# yesF, Uncharacterized oxidoreductase YesF in Bacillus subtilis

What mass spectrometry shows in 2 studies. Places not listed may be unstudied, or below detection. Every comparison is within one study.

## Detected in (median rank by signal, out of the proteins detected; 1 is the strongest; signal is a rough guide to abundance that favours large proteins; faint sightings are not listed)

* cultured cells: #1100 of 1700 (1 study)

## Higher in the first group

* 15 min at 54 °C vs before heat shock, wild type — Bacillus subtilis cultures grown in LB medium at 37 °C — quantified only in WT 15 min (n=3)
* 30 min at 54 °C vs before heat shock, wild type — Bacillus subtilis cultures grown in LB medium at 37 °C — quantified only in WT 30 min (n=3)
* 60 min at 54 °C vs before heat shock, wild type — Bacillus subtilis cultures grown in LB medium at 37 °C — quantified only in WT 60 min (n=3)
* 30 min at 54 °C vs before heat shock, ymcA deletion — Bacillus subtilis cultures grown in LB medium at 37 °C — 9.6-fold (n=3)
* 60 min at 54 °C vs before heat shock, ymcA deletion — Bacillus subtilis cultures grown in LB medium at 37 °C — 9.6-fold (n=3)